**Mus musculus Alkbh8 – tRNA (carboxymethyluridine(34)-5-O)-methyltransferase ALKBH8**

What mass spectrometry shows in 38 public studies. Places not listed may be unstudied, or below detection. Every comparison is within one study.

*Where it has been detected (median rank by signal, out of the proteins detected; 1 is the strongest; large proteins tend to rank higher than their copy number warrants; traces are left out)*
* embryo head  no. 2900 of 7400 (1 study)
* cortical neurons  no. 3100 of 6900 (3 studies, 3000 to 3600)
* ML-1 cells  no. 3200 of 7000 (1 study)
* cortical neurons (Mus musculus with West Nile virus)  no. 2800 of 4800 (1 study)
* blood progenitor cells  no. 3800 of 8300 (1 study)
* B cells  no. 3800 of 7500 (1 study)
* CD4+ T cells  no. 4000 of 7100 (1 study)
* embryonic stem cells  no. 4100 of 7200 (2 studies, 3700 to 4500)
* immortalized bone marrow-derived macrophages  no. 3600 of 5100 (1 study)
* B16-F10 cells  no. 4300 of 7400 (1 study)
* hematopoietic progenitor cells  no. 4300 of 6600 (1 study)
* CD8+ T cells  no. 4500 of 7200 (2 studies, 4400 to 4500)
* muscle stem cells  no. 4400 of 6900 (1 study)
* lymph node T cells  no. 4500 of 7000 (1 study)
* Th2 cells  no. 4600 of 7200 (1 study)
* anterior presomitic mesoderm  no. 4700 of 7500 (1 study)
* somites  no. 4700 of 7500 (1 study)
* kidney  no. 5100 of 8700 (2 studies, 4200 to 5900)
* C2C12 cells  no. 4800 of 7200 (1 study)
* podocytes  no. 4900 of 7400 (1 study)
* subcutaneous adipose tissue  no. 5400 of 8700 (1 study)
* neuroblastoma tumor  no. 5200 of 8200 (2 studies, 4000 to 6500)
* posterior presomitic mesoderm  no. 5000 of 7400 (1 study)
* embryonic fibroblasts  no. 5300 of 8400 (2 studies, 4300 to 6300)
* striatum  no. 5500 of 8800 (1 study)
* brain  no. 6100 of 11000 (1 study)
* primary neurons  no. 5700 of 9200 (1 study)
* IMG microglial cells  no. 5500 of 8100 (1 study)
* visceral adipose tissue  no. 5900 of 8700 (1 study)

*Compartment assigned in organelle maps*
* cytoplasm  liver

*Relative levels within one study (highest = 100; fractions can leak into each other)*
* liver 100, kidney 26, brain 25
* fractions of neural stem cells: cytosol 100, whole 54, nucleus 21

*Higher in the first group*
* LPS + IL-4 stimulation vs naive — primary B cells from mouse lymph nodes, activated in culture — quantified only in LPS + IL-4 (n=3)
* activated vs naive — primary B cells from mouse lymph nodes — quantified only in Activated control (n=3)
* anti-IgM + anti-CD40 + IL-4 (40 h) vs naive — B cells purified from lymph nodes of adult C57BL/6 mice — quantified only in IgM + CD40 + IL-4 (n=3)
* anti-IgM + IL-4 (40 h) vs naive — B cells purified from lymph nodes of adult C57BL/6 mice — quantified only in IgM + IL-4 (n=3)
* CD3/CD28 stimulation for 48 h vs not stimulated, Foxk1 knockout — CD8+ T cells from wild-type mice — 2.1x (n=4)
* 96 h vs 0 h — mouse embryonic stem cell-derived gastruloids — 1.6x (n=3)
* 120 h vs 0 h — mouse embryonic stem cell-derived gastruloids — 2.1x (n=3)

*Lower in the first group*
* 4 weeks vs 1 week of age — brain of C57BL/6J mice — 5.8x (n=9)
* 4 weeks vs 1 week of age — spleen of C57BL/6J mice — 1.9x (n=10)

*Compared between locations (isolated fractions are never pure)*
* liver vs brain — Mus musculus — 4x higher (n=2)
* nucleus vs whole cell input — mouse neural stem cells — 2.6x lower (n=4)
* nucleus vs cytosol — mouse neural stem cells — 4.8x lower (n=4)

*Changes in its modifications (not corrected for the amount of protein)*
* Y97 phosphotyrosine (Q80Y20): Fgfr2 lacking exon 18 vs full-length Fgfr2 — mouse NMuMG mammary epithelial cells stably expressing the indicated construct — 2.3x higher (n=3)